## CHLRE_16g663200v5 (cGMP-dependent protein kinase) in Chlamydomonas reinhardtii

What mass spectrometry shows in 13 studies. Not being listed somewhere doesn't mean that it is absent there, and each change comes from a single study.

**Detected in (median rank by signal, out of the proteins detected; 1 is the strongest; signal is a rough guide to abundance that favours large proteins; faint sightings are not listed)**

- cultured cells; no. 1000 of 2600 (11 studies, middle half 820 to 1200)

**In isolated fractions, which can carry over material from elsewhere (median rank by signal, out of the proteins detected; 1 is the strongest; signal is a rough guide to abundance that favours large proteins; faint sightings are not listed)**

- cultured cells, extracellular vesicles; no. 21 of 1400 (1 study)
- cilia; no. 100 of 1100 (1 study)